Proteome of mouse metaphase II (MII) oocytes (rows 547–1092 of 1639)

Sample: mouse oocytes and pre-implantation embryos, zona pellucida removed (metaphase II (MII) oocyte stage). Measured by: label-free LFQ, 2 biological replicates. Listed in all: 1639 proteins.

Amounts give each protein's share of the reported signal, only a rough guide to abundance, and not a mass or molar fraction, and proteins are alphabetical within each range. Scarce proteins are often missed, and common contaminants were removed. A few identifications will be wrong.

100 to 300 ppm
- Adenosine kinase (Adk)
- Actin-related protein 2/3 complex subunit 5-like protein (Arpc5l)
- Calcium-transporting ATPase type 2C member 1 (Atp2c1)
- ATP synthase peripheral stalk subunit d, mitochondrial (Atp5pd)
- V-type proton ATPase subunit d 1 (Atp6v0d1)
- F-actin-capping protein subunit alpha-2 (Capza2)
- Carbonyl reductase [NADPH] 1 (Cbr1)
- Choline dehydrogenase, mitochondrial (Chdh)
- Cytosolic iron-sulfur assembly component 2B (Ciao2b)
- Coatomer subunit epsilon (Cope)
- Endoplasmic reticulum resident protein 29 (Erp29)
- Electron transfer flavoprotein subunit beta (Etfb)
- GMP synthase [glutamine-hydrolyzing] (Gmps)
- Histone acetyltransferase type B catalytic subunit (Hat1)
- Ragulator complex protein LAMTOR3 (Lamtor3)
- Microtubule-associated protein RP/EB family member 2 (Mapre2)
- NAD-dependent malic enzyme, mitochondrial (Me2)
- Mitochondrial import inner membrane translocase subunit TIM16 (Pam16)
- Serine/threonine-protein phosphatase PGAM5, mitochondrial (Pgam5)
- 14 kDa phosphohistidine phosphatase (Phpt1)
- Protein phosphatase 1 regulatory subunit 7 (Ppp1r7)
- Proteasome subunit alpha type-3 (Psma3)
- 26S proteasome non-ATPase regulatory subunit 11 (Psmd11)
- Proteasome inhibitor PI31 subunit (Psmf1)
- Ran-specific GTPase-activating protein (Ranbp1)
- Large ribosomal subunit protein uL3 (Rpl3)
- Small ribosomal subunit protein uS7 (Rps5)
- Small ribosomal subunit protein uS4 (Rps9)
- Spermidine synthase (Srm)
- Signal transducer and activator of transcription 3 (Stat3)
- Mitochondrial import inner membrane translocase subunit TIM44 (Timm44)
- Ubiquitin-conjugating enzyme E2 S (Ube2s)
- Vacuolar ATPase assembly protein VMA12 (Vma12)

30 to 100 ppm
- Alanine--tRNA ligase, cytoplasmic (Aars1)
- Lysophosphatidylserine lipase ABHD12 (Abhd12)
- 3-ketoacyl-CoA thiolase A, peroxisomal (Acaa1a)
- Golgi resident protein GCP60 (Acbd3)
- Probable inactive 1-aminocyclopropane-1-carboxylate synthase-like protein 2 (Accsl)
- Aconitate hydratase, mitochondrial (Aco2)
- Acyl-coenzyme A thioesterase 13 (Acot13)
- Cytosolic acyl coenzyme A thioester hydrolase (Acot7)
- Acyl-coenzyme A thioesterase 8 (Acot8)
- Alpha-actinin-1 (Actn1)
- Alpha-centractin (Actr1a/Actr1b)
- Actin-related protein 2 (Actr2)
- ADP-dependent glucokinase (Adpgk)
- Adenylosuccinate lyase (Adsl)
- Afadin (Afdn)
- Aminoacyl tRNA synthase complex-interacting multifunctional protein 1 (Aimp1)
- AH receptor-interacting protein (Aip)
- A-kinase anchor protein 1, mitochondrial (Akap1)
- Delta-aminolevulinic acid dehydratase (Alad)
- Methylmalonate-semialdehyde/malonate-semialdehyde dehydrogenase [acylating], mitochondrial (Aldh6a1)
- Acidic leucine-rich nuclear phosphoprotein 32 family member A (Anp32a)
- Acidic leucine-rich nuclear phosphoprotein 32 family member B (Anp32b)
- Annexin A1 (Anxa1)
- Annexin A2 (Anxa2)
- AP-1 complex subunit mu-2 (Ap1m2)
- AP-2 complex subunit alpha-2 (Ap2a2)
- AP-2 complex subunit beta (Ap2b1)
- AP-2 complex subunit sigma (Ap2s1)
- Brefeldin A-inhibited guanine nucleotide-exchange protein 2 (Arfgef2)
- E3 ubiquitin-protein ligase ARIH1 (Arih1)
- ADP-ribosylation factor-like protein 1 (Arl1)
- ADP-ribosylation factor-like protein 2 (Arl2)
- ADP-ribosylation factor-like protein 3 (Arl3)
- ADP-ribosylation factor-like protein 6-interacting protein 1 (Arl6ip1)
- Armadillo repeat-containing protein 1 (Armc1)
- Armadillo repeat-containing protein 10 (Armc10)
- Actin-related protein 2/3 complex subunit 1B (Arpc1b)
- Actin-related protein 2/3 complex subunit 3 (Arpc3)
- Tether containing UBX domain for GLUT4 (Aspscr1)
- Outer mitochondrial transmembrane helix translocase (Atad1)
- Atlastin-3 (Atl3)
- Sodium/potassium-transporting ATPase subunit alpha-1 (Atp1a1)
- ATP synthase F(1) complex subunit delta, mitochondrial (Atp5f1d)
- ATP synthase F(0) complex subunit e, mitochondrial (Atp5me)
- Renin receptor (Atp6ap2)
- V-type proton ATPase subunit F (Atp6v1f)
- V-type proton ATPase subunit H (Atp6v1h)
- Bone morphogenetic protein 15 (Bmp15)
- BolA-like protein 2 (Bola2)
- Transcription factor BTF3 homolog 4 (Btf3l4)
- Protein BTG4 (Btg4)
- Mitotic checkpoint protein BUB3 (Bub3)
- Calcium-binding protein 39-like (Cab39l)
- Calcium/calmodulin-dependent protein kinase type II subunit gamma (Camk2g)
- F-actin-capping protein subunit alpha-1 (Capza1)
- F-actin-capping protein subunit beta (Capzb)
- Coiled-coil domain-containing protein 6 (Ccdc6)
- Coiled-coil domain-containing protein 69 (Ccdc69)
- Hsp90 co-chaperone Cdc37 (Cdc37)
- Protein CDV3 (Cdv3)
- Cingulin (Cgn)
- MICOS complex subunit Mic25 (Chchd6)
- Cysteine and histidine-rich domain-containing protein 1 (Chordc1)
- Probable cytosolic iron-sulfur protein assembly protein CIAO1 (Ciao1)
- Mitochondrial disaggregase (Clpb)
- Clathrin light chain A (Clta)
- Clathrin light chain B (Cltb)
- Citramalyl-CoA lyase, mitochondrial (Clybl)
- UMP-CMP kinase (Cmpk1)
- CCR4-NOT transcription complex subunit 1 (Cnot1)
- CCR4-NOT transcription complex subunit 7 (Cnot7)
- Protein canopy homolog 4 (Cnpy4)
- Bifunctional coenzyme A synthase (Coasy)
- Coatomer subunit gamma-2 (Copg2)
- Cytochrome c oxidase subunit 6B1 (Cox6b1)
- Cellular retinoic acid-binding protein 2 (Crabp2)
- Casein kinase II subunit alpha (Csnk2a1)
- Cysteine and glycine-rich protein 1 (Csrp1)
- C-terminal-binding protein 2 (Ctbp2)
- Cytochrome b5 type B (Cyb5b)
- Cytochrome c1, heme protein, mitochondrial (Cyc1)
- CXXC motif containing zinc binding protein (Czib)
- Dolichyl-diphosphooligosaccharide--protein glycosyltransferase subunit DAD1 (Dad1)
- DCN1-like protein 1 (Dcun1d1)
- Protein DDI1 homolog 2 (Ddi2)
- ATP-dependent RNA helicase DDX1 (Ddx1)
- Dihydrofolate reductase (Dhfr)
- DnaJ homolog subfamily A member 3, mitochondrial (Dnaja3)
- DnaJ homolog subfamily B member 11 (Dnajb11)
- DnaJ homolog subfamily B member 4 (Dnajb4)
- DnaJ homolog subfamily B member 6 (Dnajb6)
- DnaJ homolog subfamily C member 3 (Dnajc3)
- Probable E3 ubiquitin-protein ligase DTX2 (Dtx2)
- Thymidylate kinase (Dtymk)
- Cytoplasmic dynein 1 light intermediate chain 1 (Dync1li1)
- Dynein light chain 1, cytoplasmic (Dynll1)
- Emopamil-binding protein-like (Ebpl)
- Enoyl-CoA delta isomerase 1, mitochondrial (Eci1)
- Elongation factor 1-beta (Eef1b)
- Eukaryotic elongation factor 2 kinase (Eef2k)
- EH domain-containing protein 4 (Ehd4)
- Translation initiation factor eIF2B subunit alpha (Eif2b1)
- Eukaryotic translation initiation factor 2 subunit 2 (Eif2s2)
- Eukaryotic translation initiation factor 3 subunit A (Eif3a)
- Eukaryotic translation initiation factor 3 subunit B (Eif3b)
- Eukaryotic translation initiation factor 3 subunit I (Eif3i)
- Eukaryotic translation initiation factor 3 subunit J-A (Eif3j1/Eif3j2)
- Eukaryotic translation initiation factor 3 subunit L (Eif3l)
- Eukaryotic translation initiation factor 4H (Eif4h)
- Eukaryotic translation initiation factor 5 (Eif5)
- ELAV-like protein 2 (Elavl2/Elavl4)
- Ectonucleoside triphosphate diphosphohydrolase 6 (Entpd6)
- ERO1-like protein beta (Ero1b)
- Endoplasmic reticulum resident protein 44 (Erp44)
- S-formylglutathione hydrolase (Esd)
- Extended synaptotagmin-1 (Esyt1)
- Eukaryotic peptide chain release factor subunit 1 (Etf1)
- Persulfide dioxygenase ETHE1, mitochondrial (Ethe1)
- Fatty-acid amide hydrolase 1 (Faah)
- Fructose-1,6-bisphosphatase isozyme 2 (Fbp2)
- Peptidyl-prolyl cis-trans isomerase FKBP1A (Fkbp1a)
- Formin-like protein 3 (Fmnl3)
- Fibronectin type III and SPRY domain-containing protein 1 (Fsd1)
- Ferritin light chain 1 (Ftl1)
- RNA-binding protein FXR2 (Fxr2)
- Glycerol kinase (Gk)
- Lactoylglutathione lyase (Glo1)
- Glutamate dehydrogenase 1, mitochondrial (Glud1)
- Guanine nucleotide-binding protein G(i) subunit alpha-2 (Gnai2)
- Guanine nucleotide-binding protein G(i) subunit alpha-3 (Gnai3)
- Guanine nucleotide-binding protein G(I)/G(S)/G(T) subunit beta-1 (Gnb1)
- Guanine nucleotide-binding protein subunit beta-4 (Gnb4)
- Glutathione peroxidase 3 (Gpx3)
- Phospholipid hydroperoxide glutathione peroxidase GPX4 (Gpx4)
- Eukaryotic peptide chain release factor GTP-binding subunit ERF3A (Gspt1)
- Glutathione reductase, mitochondrial (Gsr)
- Glutathione S-transferase A1 (Gsta1/Gsta2)
- Glutathione S-transferase kappa 1 (Gstk1)
- Hydroxyacyl-coenzyme A dehydrogenase, mitochondrial (Hadh)
- Histidine--tRNA ligase, cytoplasmic (Hars1)
- Vigilin (Hdlbp)
- E3 ubiquitin-protein ligase HECTD1 (Hectd1)
- 3-hydroxyisobutyrate dehydrogenase, mitochondrial (Hibadh)
- High mobility group protein B2 (Hmgb2)
- Heme oxygenase 2 (Hmox2)
- Heterogeneous nuclear ribonucleoprotein A1 (Hnrnpa1)
- Heterogeneous nuclear ribonucleoproteins C1/C2 (Hnrnpc)
- Heterogeneous nuclear ribonucleoprotein K (Hnrnpk)
- Protein Hook homolog 1 (Hook1)
- Iron-sulfur cluster co-chaperone protein HscB (Hscb)
- Heat shock-related 70 kDa protein 2 (Hspa2)
- Serine protease HTRA2, mitochondrial (Htra2)
- E3 ubiquitin-protein ligase HUWE1 (Huwe1)
- Isoamyl acetate-hydrolyzing esterase 1 homolog (Iah1)
- Isocitrate dehydrogenase [NAD] subunit gamma 1, mitochondrial (Idh3g)
- Importin-7 (Ipo7)
- Importin-8 (Ipo8)
- Importin-9 (Ipo9)
- Ras GTPase-activating-like protein IQGAP1 (Iqgap1)
- IST1 homolog (Ist1)
- Inositol 1,4,5-trisphosphate-gated calcium channel ITPR1 (Itpr1)
- Intersectin-2 (Itsn2)
- Isovaleryl-CoA dehydrogenase, mitochondrial (Ivd)
- Lysine-specific demethylase 2B (Kdm2b)
- Alpha-ketoglutarate dehydrogenase component 4 (Kgd4)
- Kinesin-like protein KIF23 (Kif23)
- Kinetochore-associated protein 1 (Kntc1)
- Ragulator complex protein LAMTOR2 (Lamtor2)
- Glutathione S-transferase LANCL1 (Lancl1)
- Mitochondrial proton/calcium exchanger protein (Letm1)
- Phospholysine phosphohistidine inorganic pyrophosphate phosphatase (Lhpp)
- Lysophosphatidylcholine acyltransferase 1 (Lpcat1)
- Phosphatidate phosphatase LPIN2 (Lpin2)
- U6 snRNA-associated Sm-like protein LSm3 (Lsm3)
- U6 snRNA-associated Sm-like protein LSm5 (Lsm5)
- U6 snRNA-associated Sm-like protein LSm6 (Lsm6)
- U6 snRNA-associated Sm-like protein LSm7 (Lsm7)
- Acyl-protein thioesterase 1 (Lypla1)
- Acyl-protein thioesterase 2 (Lypla2)
- Lysophospholipase-like protein 1 (Lyplal1)
- Mitotic spindle assembly checkpoint protein MAD2A (Mad2l1)
- Mesencephalic astrocyte-derived neurotrophic factor (Manf)
- Dual specificity mitogen-activated protein kinase kinase 1 (Map2k1)
- Dual specificity mitogen-activated protein kinase kinase 4 (Map2k4)
- Mitogen-activated protein kinase 1 (Mapk1)
- Mitogen-activated protein kinase 3 (Mapk3)
- Microtubule-associated protein RP/EB family member 1 (Mapre1)
- DNA replication licensing factor MCM2 (Mcm2)
- DNA replication licensing factor MCM3 (Mcm3)
- DNA replication licensing factor MCM4 (Mcm4)
- Calcium uptake protein 1, mitochondrial (Micu1)
- Calcium uptake protein 2, mitochondrial (Micu2)
- Malectin (Mlec)
- S-methyl-5'-thioadenosine phosphorylase (Mtap)
- Monofunctional C1-tetrahydrofolate synthase, mitochondrial (Mthfd1l)
- Myotrophin (Mtpn)
- Metaxin-2 (Mtx2)
- Unconventional myosin-VI (Myo6)
- N-alpha-acetyltransferase 16, NatA auxiliary subunit (Naa16)
- NAD kinase 2, mitochondrial (Nadk2)
- Nucleosome assembly protein 1-like 1 (Nap1l1)
- Alpha-soluble NSF attachment protein (Napa)
- Asparagine--tRNA ligase, cytoplasmic (Nars1)
- Nicastrin (Ncstn)
- Nuclear distribution protein nudE homolog 1 (Nde1/Ndel1)
- NADH dehydrogenase [ubiquinone] 1 alpha subcomplex subunit 13 (Ndufa13)
- NADH dehydrogenase [ubiquinone] 1 beta subcomplex subunit 10 (Ndufb10)
- NADH dehydrogenase [ubiquinone] 1 beta subcomplex subunit 5, mitochondrial (Ndufb5)
- NADH dehydrogenase [ubiquinone] iron-sulfur protein 3, mitochondrial (Ndufs3)
- Cysteine desulfurase (Nfs1)
- Protein NipSnap homolog 1 (Nipsnap1)
- Neurolysin, mitochondrial (Nln)
- NACHT, LRR and PYD domains-containing protein 9C (Nlrp9c)
- Nucleoside diphosphate kinase A (Nme1)
- Puromycin-sensitive aminopeptidase (Npepps)
- Nardilysin (Nrdc)
- Cytosolic purine 5'-nucleotidase (Nt5c2)
- NEDD8 ultimate buster 1 (Nub1)
- Nucleobindin-1 (Nucb1)
- Nuclear pore complex protein Nup93 (Nup93)
- Ornithine aminotransferase, mitochondrial (Oat)
- Obg-like ATPase 1 (Ola1)
- Dynamin-like GTPase OPA1, mitochondrial (Opa1)
- Oxysterol-binding protein-related protein 8 (Osbpl8)
- Osteoclast-stimulating factor 1 (Ostf1)
- Bifunctional phosphoribosylaminoimidazole carboxylase/phosphoribosylaminoimidazole succinocarboxamide synthetase (Paics)
- Polyadenylate-binding protein-interacting protein 1 (Paip1)
- Pantothenate kinase 2, mitochondrial (Pank2)
- Presenilin-associated rhomboid-like protein, mitochondrial (Parl)
- Propionyl-CoA carboxylase alpha chain, mitochondrial (Pcca)
- Protein-L-isoaspartate(D-aspartate) O-methyltransferase (Pcmt1)
- Pyridoxal-dependent decarboxylase domain-containing protein 1 (Pdxdc1)
- Chronophin (Pdxp)
- Peroxisomal membrane protein 11B (Pex11b)
- Peroxisomal membrane protein PEX14 (Pex14)
- Prefoldin subunit 6 (Pfdn6)
- ATP-dependent 6-phosphofructokinase, liver type (Pfkl)
- 6-phosphogluconate dehydrogenase, decarboxylating (Pgd)
- 6-phosphogluconolactonase (Pgls)
- Phosphoglucomutase-1 (Pgm1)
- Glucose 1,6-bisphosphate synthase (Pgm2l1)
- Glycerol-3-phosphate phosphatase (Pgp)
- Membrane-associated progesterone receptor component 2 (Pgrmc2)
- GPI-anchor transamidase component PIGS (Pigs)
- Phosphatidylinositol 4,5-bisphosphate 3-kinase catalytic subunit delta isoform (Pik3cd)
- Phosphatidylinositol 3-kinase regulatory subunit alpha (Pik3r1)
- Phosphoinositide 3-kinase regulatory subunit 4 (Pik3r4)
- Peptidyl-prolyl cis-trans isomerase NIMA-interacting 1 (Pin1)
- Phosphatidylserine decarboxylase proenzyme, mitochondrial (Pisd)
- PITH domain-containing protein 1 (Pithd1)
- Perilipin-3 (Plin3)
- Plexin-B2 (Plxnb2)
- Protein phosphatase methylesterase 1 (Ppme1)
- Serine/threonine-protein phosphatase 2A catalytic subunit alpha isoform (Ppp2ca)
- Serine/threonine-protein phosphatase 5 (Ppp5c)
- Peroxiredoxin-6 (Prdx6)
- Glucosidase 2 subunit beta (Prkcsh)
- Peroxiredoxin-like 2A (Prxl2a)
- Proteasome subunit alpha type-1 (Psma1)
- Proteasome subunit alpha type-2 (Psma2)
- Proteasome subunit beta type-2 (Psmb2)
- Proteasome subunit beta type-4 (Psmb4)
- 26S proteasome regulatory subunit 4 (Psmc1)
- 26S proteasome regulatory subunit 7 (Psmc2)
- 26S proteasome regulatory subunit 6B (Psmc4)
- 26S proteasome regulatory subunit 8 (Psmc5)
- 26S proteasome regulatory subunit 10B (Psmc6)
- 26S proteasome non-ATPase regulatory subunit 1 (Psmd1)
- 26S proteasome non-ATPase regulatory subunit 10 (Psmd10)
- 26S proteasome non-ATPase regulatory subunit 13 (Psmd13)
- 26S proteasome non-ATPase regulatory subunit 6 (Psmd6)
- 26S proteasome non-ATPase regulatory subunit 7 (Psmd7)
- Prostaglandin reductase 1 (Ptgr1)
- Tyrosine-protein phosphatase non-receptor type 11 (Ptpn11)
- Poly(U)-binding-splicing factor PUF60 (Puf60)
- Ras-related protein Rab-10 (Rab10)
- Ras-related protein Rab-18 (Rab18)
- Ras-related protein Rab-22A (Rab22a)
- Ras-related protein Rab-38 (Rab38)
- Ras-related protein Rab-3A (Rab3a)
- Ras-related protein Rab-4B (Rab4b)
- Ras-related protein Rab-5A (Rab5a)
- Ras-related protein Rab-5B (Rab5b)
- Rap1 GTPase-GDP dissociation stimulator 1 (Rap1gds1)
- RNA-binding protein with multiple splicing 2 (Rbpms2)
- RAB11-binding protein RELCH (Relch)
- Riboflavin kinase (Rfk)
- Ret finger protein-like 4A (Rfpl4a)
- 2-iminobutanoate/2-iminopropanoate deaminase (Rida)
- Regulator of microtubule dynamics protein 1 (Rmdn1)
- Regulator of microtubule dynamics protein 3 (Rmdn3)
- Replication protein A 70 kDa DNA-binding subunit (Rpa1)
- Replication protein A 14 kDa subunit (Rpa3)
- Large ribosomal subunit protein uL16 (Rpl10/Rpl10l)
- Large ribosomal subunit protein eL13 (Rpl13)
- Large ribosomal subunit protein uL13 (Rpl13a)
- Large ribosomal subunit protein uL22 (Rpl17)
- Large ribosomal subunit protein eL20 (Rpl18a)
- Large ribosomal subunit protein eL22 (Rpl22)
- Large ribosomal subunit protein uL14 (Rpl23)
- Large ribosomal subunit protein eL24 (Rpl24)
- Large ribosomal subunit protein eL27 (Rpl27)
- Large ribosomal subunit protein uL15 (Rpl27a)
- Large ribosomal subunit protein eL28 (Rpl28)
- Large ribosomal subunit protein eL34 (Rpl34)
- Large ribosomal subunit protein eL33 (Rpl35a)
- Large ribosomal subunit protein eL42 (Rpl36a)
- Large ribosomal subunit protein eL43 (Rpl37a)
- Large ribosomal subunit protein eL38 (Rpl38)
- Large ribosomal subunit protein uL18 (Rpl5)
- Large ribosomal subunit protein eL6 (Rpl6)
- Large ribosomal subunit protein eL8 (Rpl7a)
- Large ribosomal subunit protein uL6 (Rpl9)
- Small ribosomal subunit protein eS17 (Rps17)
- Small ribosomal subunit protein uS5 (Rps2)
- Small ribosomal subunit protein uS12 (Rps23)
- Small ribosomal subunit protein eS24 (Rps24)
- Small ribosomal subunit protein eS28 (Rps28)
- Small ribosomal subunit protein eS6 (Rps6)
- Ras-related GTP-binding protein A (Rraga)
- Ras-related GTP-binding protein C (Rragc/Rragd)
- Ribonucleoside-diphosphate reductase subunit M2 B (Rrm2b)
- RNA-splicing ligase RtcB homolog (Rtcb)
- RNA transcription, translation and transport factor protein (RTRAF)
- RuvB-like 1 (Ruvbl1)
- RuvB-like 2 (Ruvbl2)
- Phosphatidylinositol-3-phosphatase SAC1 (Sacm1l)
- SUMO-activating enzyme subunit 1 (Sae1)
- Sorting and assembly machinery component 50 homolog (Samm50)
- Small COPII coat GTPase SAR1B (Sar1b/Sar1a)
- Serine--tRNA ligase, cytoplasmic (Sars1)
- Spliceosome associated factor 3, U4/U6 recycling protein (Sart3)
- Ribosome maturation protein SBDS (Sbds)
- Sec1 family domain-containing protein 1 (Scfd1)
- Succinate dehydrogenase [ubiquinone] iron-sulfur subunit, mitochondrial (Sdhb)
- Signal peptidase complex catalytic subunit SEC11A (Sec11a)
- Protein SEC13 homolog (Sec13)
- Protein transport protein Sec31A (Sec31a)
- Protein sel-1 homolog 1 (Sel1l)
- Septin-2 (Septin2)
- Septin-7 (Septin7)
- SERPINE1 mRNA-binding protein 1 (Serbp1)
- Ski oncogene (Ski)
- Histone RNA hairpin-binding protein (Slbp)
- Solute carrier family 12 member 9 (Slc12a9)
- Tricarboxylate transport protein, mitochondrial (Slc25a1)
- Solute carrier family 25 member 35 (Slc25a35)
- Probable proton-coupled zinc antiporter SLC30A3 (Slc30a3)
- Choline transporter-like protein 2 (Slc44a2)
- Spermine synthase (Sms)
- Sepiapterin reductase (Spr)
- Signal recognition particle receptor subunit beta (Srprb)
- Serine/arginine-rich splicing factor 3 (Srsf3)
- FACT complex subunit SSRP1 (Ssrp1)
- Stathmin (Stmn1)
- Stomatin (Stom)
- Serine-threonine kinase receptor-associated protein (Strap)
- Striatin (Strn)
- Dolichyl-diphosphooligosaccharide--protein glycosyltransferase subunit STT3B (Stt3b)
- Syntaxin-12 (Stx12)
- Syntaxin-5 (Stx5)
- Succinate--CoA ligase [ADP-forming] subunit beta, mitochondrial (Sucla2)
- FACT complex subunit SPT16 (Supt16h)
- Surfeit locus protein 4 (Surf4)
- Transforming acidic coiled-coil-containing protein 2 (Tacc2)
- TAR DNA-binding protein 43 (Tardbp)
- Tubulin-specific chaperone D (Tbcd)
- Transcription elongation factor A protein 1 (Tcea1)
- Protein TCL1B1 (Tcl1b1)
- Protein TCL1B2 (Tcl1b2)
- Mitochondrial import inner membrane translocase subunit Tim9 (Timm9)
- Toll-like receptor 13 (Tlr13)
- Transmembrane 9 superfamily member 2 (Tm9sf2)
- Transmembrane emp24 domain-containing protein 2 (Tmed2)
- Thymosin beta-10 (Tmsb10)
- Transportin-1 (Tnpo1)
- Tumor protein D54 (Tpd52l2)
- Tripeptidyl-peptidase 2 (Tpp2)
- Heat shock protein 75 kDa, mitochondrial (Trap1)
- Transcription intermediary factor 1-beta (Trim28)
- Translin (Tsn)
- Tubulin--tyrosine ligase-like protein 12 (Ttll12)
- Tubulin beta-2B chain (Tubb2b)
- Dolichyl-diphosphooligosaccharide--protein glycosyltransferase subunit TUSC3 (Tusc3)
- Thioredoxin-like protein 1 (Txnl1)
- SUMO-activating enzyme subunit 2 (Uba2)
- SUMO-conjugating enzyme UBC9 (Ube2i)
- Ubiquitin-conjugating enzyme E2 L3 (Ube2l3)
- (E3-independent) E2 ubiquitin-conjugating enzyme UBE2O (Ube2o)
- Ubiquitin-conjugating enzyme E2 variant 1 (Ube2v1)
- Ubiquitin domain-containing protein UBFD1 (Ubfd1)
- Ubiquitin-like protein 4A (Ubl4a)
- Ubiquinol-cytochrome c reductase complex assembly factor 1 (Uqcc1)
- Cytochrome b-c1 complex subunit 7 (Uqcrb)
- Cytochrome b-c1 complex subunit Rieske, mitochondrial (Uqcrfs1)
- Cytochrome b-c1 complex subunit 8 (Uqcrq)
- Ubiquitin carboxyl-terminal hydrolase 14 (Usp14)
- Ubiquitin carboxyl-terminal hydrolase 19 (Usp19)
- Ubiquitin carboxyl-terminal hydrolase 28 (Usp28)
- Protein VAC14 homolog (Vac14)
- Vinculin (Vcl)
- Vacuolar protein sorting-associated protein 26A (Vps26a)
- Vacuolar protein sorting-associated protein 29 (Vps29)
- Vacuolar protein sorting-associated protein VTA1 homolog (Vta1)
- Tryptophan--tRNA ligase, cytoplasmic (Wars1)
- WD repeat-containing protein 5 (Wdr5)
- Y-box-binding protein 3 (Ybx3)
- Zona pellucida sperm-binding protein 1 (Zp1)
- Centromere/kinetochore protein zw10 homolog (Zw10)

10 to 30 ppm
- ATP-binding cassette sub-family B member 6 (Abcb6)
- Short/branched chain specific acyl-CoA dehydrogenase, mitochondrial (Acadsb)
- ATP-citrate synthase (Acly)
- Aminoacyl tRNA synthase complex-interacting multifunctional protein 2 (Aimp2)
- Anoctamin-10 (Ano10)
- AP-1 complex subunit gamma-1 (Ap1g1)
- ADP-ribosylation factor 6 (Arf6)
- Rho GTPase-activating protein 1 (Arhgap1)
- Copper transport protein ATOX1 (Atox1)
- V-type proton ATPase subunit D (Atp6v1d)
- Large proline-rich protein BAG6 (Bag6)
- 3'(2'),5'-bisphosphate nucleotidase 1 (Bpnt1)
- Calcium-binding protein 39 (Cab39)
- Cyclin-D1-binding protein 1 (Ccndbp1)
- Citron Rho-interacting kinase (Cit)
- CCR4-NOT transcription complex subunit 9 (Cnot9)
- Coronin-1B (Coro1b)
- Cytochrome c oxidase subunit 5B, mitochondrial (Cox5b)
- Adapter molecule crk (Crk)
- Catenin alpha-1 (Ctnna1)
- CTP synthase 2 (Ctps2)
- mRNA-decapping enzyme 1A (Dcp1a)
- Dehydrogenase/reductase SDR family member 1 (Dhrs1)
- Disks large-associated protein 5 (Dlgap5)
- DnaJ homolog subfamily C member 9 (Dnajc9)
- Cytoplasmic dynein 1 intermediate chain 2 (Dync1i2)
- Eukaryotic translation initiation factor 3 subunit C (Eif3c)
- Eukaryotic translation initiation factor 3 subunit M (Eif3m)
- Eukaryotic translation initiation factor 4 gamma 2 (Eif4g2)
- ER membrane protein complex subunit 8 (Emc8)
- Band 4.1-like protein 2 (Epb41l2)
- Epithelial splicing regulatory protein 1 (Esrp1)
- Glutamate--cysteine ligase regulatory subunit (Gclm)
- Glutamine--fructose-6-phosphate aminotransferase [isomerizing] 1 (Gfpt1)
- GrpE protein homolog 1, mitochondrial (Grpel1)
- Hydroxymethylglutaryl-CoA synthase, cytoplasmic (Hmgcs1)
- Heterogeneous nuclear ribonucleoprotein D0 (Hnrnpd)
- Heat shock 70 kDa protein 1A (Hspa1a/Hspa1b)
- Isoleucine--tRNA ligase, mitochondrial (Iars2)
- Antiviral innate immune response effector IFIT1 (Ifit1)
- Jupiter microtubule associated homolog 2 (Jpt2)
- Importin subunit alpha-7 (Kpna6)
- Importin subunit alpha-8 (Kpna7)
- Leucine--tRNA ligase, cytoplasmic (Lars1)
- Protein ERGIC-53 (Lman1)
- Protein mago nashi homolog (Magoh/Magohb)
- MOB-like protein phocein (Mob4)
- 3-mercaptopyruvate sulfurtransferase (Mpst)
- Metaxin-1 (Mtx1)
- c-Myc-binding protein (Mycbp)
- N-acetylneuraminate-9-phosphate synthase (Nans)
- Protein NATD1 (Natd1)
- NADH dehydrogenase [ubiquinone] 1 alpha subcomplex subunit 12 (Ndufa12)
- NADH dehydrogenase [ubiquinone] 1 alpha subcomplex subunit 8 (Ndufa8)
- NADH dehydrogenase [ubiquinone] 1 beta subcomplex subunit 4 (Ndufb4)
- NADH dehydrogenase [ubiquinone] flavoprotein 2, mitochondrial (Ndufv2)
- Peroxisomal coenzyme A diphosphatase NUDT7 (Nudt7)
- Oogenesin-2 (Oog2)
- Protein OS-9 (Os9)
- Oxysterol-binding protein 1 (Osbp)
- Proliferation-associated protein 2G4 (Pa2g4)
- Propionyl-CoA carboxylase beta chain, mitochondrial (Pccb)
- Pyruvate dehydrogenase protein X component, mitochondrial (Pdhx)
- 3-phosphoinositide-dependent protein kinase 1 (Pdpk1)
- DNA polymerase epsilon subunit 3 (Pole3)
- NADPH--cytochrome P450 reductase (Por)
- Serine/threonine-protein phosphatase 6 catalytic subunit (Ppp6c)
- 26S proteasome regulatory subunit 6A (Psmc3)
- 26S proteasome non-ATPase regulatory subunit 8 (Psmd8)
- Proteasome activator complex subunit 3 (Psme3)
- Putative peptidyl-tRNA hydrolase PTRHD1 (Ptrhd1)
- Ras-related protein Rab-8A (Rab8a)
- Ras-related protein Rab-9A (Rab9a)
- Ras-related protein Ral-A (Rala)
- Mitochondrial Rho GTPase 2 (Rhot2)
- Replication protein A 32 kDa subunit (Rpa2)
- Large ribosomal subunit protein eL21 (Rpl21)
- Large ribosomal subunit protein uL30 (Rpl7)
- Small ribosomal subunit protein eS27 (Rps27)
- Stromal cell-derived factor 2-like protein 1 (Sdf2l1)
- Protein transport protein Sec23A (Sec23a)
- Splicing factor, proline- and glutamine-rich (Sfpq)
- Swi5-dependent recombination DNA repair protein 1 homolog (Sfr1)
- Nucleotide exchange factor SIL1 (Sil1)
- Paired amphipathic helix protein Sin3a (Sin3a)
- Staphylococcal nuclease domain-containing protein 1 (Snd1)
- Small nuclear ribonucleoprotein Sm D2 (Snrpd2)
- Small nuclear ribonucleoprotein Sm D3 (Snrpd3)
- Sorting nexin-9 (Snx9)
- Signal peptidase complex subunit 2 (Spcs2)
- Signal peptidase complex subunit 3 (Spcs3)
- Translocon-associated protein subunit delta (Ssr4)
- Synaptogyrin-3 (Syngr3)
- Synaptojanin-1 (Synj1)
- Tubulin-folding cofactor B (Tbcb)
- Transmembrane emp24 domain-containing protein 3 (Tmed3)
- Trafficking protein particle complex subunit 3 (Trappc3)
- TSC22 domain family protein 1 (Tsc22d1)
- Thymidylate synthase (Tyms)
- UBX domain-containing protein 4 (Ubxn4)
- Ubiquitin carboxyl-terminal hydrolase 30 (Usp30)
- Vesicle-associated membrane protein 8 (Vamp8)
- Vacuolar protein sorting-associated protein 4A (Vps4a)
- Synaptobrevin homolog YKT6 (Ykt6)